Histone-binding protein RBBP7 (LOC100752761), Cricetulus griseus [G3HKD6]

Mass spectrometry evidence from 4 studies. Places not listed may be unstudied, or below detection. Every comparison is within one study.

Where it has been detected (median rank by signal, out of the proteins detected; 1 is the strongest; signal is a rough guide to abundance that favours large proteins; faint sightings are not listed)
• CHO-K1 cells: no. 280 of 4400 (3 studies, 280 to 430)
• CHO-K1GS cells: no. 780 of 4700 (1 study)

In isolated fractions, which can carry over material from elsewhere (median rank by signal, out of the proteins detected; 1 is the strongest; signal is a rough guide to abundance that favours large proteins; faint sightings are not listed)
• CHO cells, culture medium: no. 330 of 1400 (1 study)

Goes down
• stationary phase (168 h) vs exponential growth phase (96 h) [non-antibody-producing CHO-K1GS cells grown in shake-flask culture]: 1.6× (n=4)